== Mus musculus Flt3 – Receptor-type tyrosine-protein kinase FLT3 [Q00342] ==

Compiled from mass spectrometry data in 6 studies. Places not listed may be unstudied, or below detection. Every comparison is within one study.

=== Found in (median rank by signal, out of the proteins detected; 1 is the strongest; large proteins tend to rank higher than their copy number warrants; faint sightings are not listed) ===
- Hoxb8-FL cells: no. 1500 of 2600 (1 study)
- blood progenitor cells: no. 3300 of 8300 (1 study)
- hematopoietic progenitor cells: no. 3300 of 6600 (1 study)

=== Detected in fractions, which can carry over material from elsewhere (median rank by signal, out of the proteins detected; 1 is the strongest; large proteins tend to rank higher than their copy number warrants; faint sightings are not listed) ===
- M1 myeloid leukemia cells, cell surface: no. 60 of 800 (1 study)

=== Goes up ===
- FACS-sorted blood progenitor cells from mice | GATA-2 -77 enhancer mutant vs wild type | 2.3x (n=3)
- kidney of C57BL/6J mice | 4 weeks vs 1 week of age | 2.9x (n=10)

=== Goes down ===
- membrane fraction of bone marrow cells from INR leukemic mice co-cultured with bone marrow endothelial cells | Compound 27 Elovl1 inhibitor (7 days) vs vehicle | quantified only in 7 d vehicle (n=3)